== Summer- versus winter-acclimated Oedogonium filamentous algae ==

The filamentous green alga Oedogonium was acclimated for seven days to conditions matching either an average Melbourne summer or an average Melbourne winter. Summer-acclimated filaments contained roughly half the chlorophyll a of winter-acclimated ones, which may be a way to limit photodamage under stronger light. Coverage is largely limited to chloroplast-genome-encoded proteins.

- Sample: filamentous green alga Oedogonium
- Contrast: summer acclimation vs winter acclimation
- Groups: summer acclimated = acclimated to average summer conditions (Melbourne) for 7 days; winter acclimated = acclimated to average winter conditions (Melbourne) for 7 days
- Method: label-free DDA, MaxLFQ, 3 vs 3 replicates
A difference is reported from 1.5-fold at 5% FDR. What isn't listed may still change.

Of 44 proteins tested, 2 were higher and 3 lower in “summer acclimated” than in “winter acclimated”.

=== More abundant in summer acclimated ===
clpP (Proteolytic subunit 2 of clp protease) [A0A8E5MP95]: 2x; tufA (Translational elongation factor Tu) [A0A8E5I4Z7]: 1.6x.

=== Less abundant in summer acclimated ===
chlB (ChlB subunit of protochlorophyllide reductase) [A0A8E5MPB1]: 4x; psbF (Cytochrome b559 beta subunit of photosystem II) [A0A8E5I4S2]: 1.7x; chlN (Light-independent protochlorophyllide reductase subunit N) [A0A8E5I527]: 1.6x.

The light-independent protochlorophyllide reductase subunits ChlB and ChlN are lower in summer-acclimated algae, with ChlB showing the largest drop. This agrees with the lower chlorophyll content under summer conditions.